== GLYMA_20G114000 Protein phosphatase 2A structural subunit, Glycine max [I1NFG9] ==

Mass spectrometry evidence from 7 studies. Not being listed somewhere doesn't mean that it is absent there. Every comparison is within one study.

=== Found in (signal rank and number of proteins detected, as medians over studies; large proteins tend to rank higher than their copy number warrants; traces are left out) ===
- leaf	#690 of 4500 (2 studies, 580 to 810)
- alternative protein food	#680 of 4300 (1 study)
- root	#770 of 5500 (1 study)
- tofu	#640 of 1300 (1 study)
- radicle	#1100 of 3100 (1 study)
- seed	#1400 of 3500 (1 study)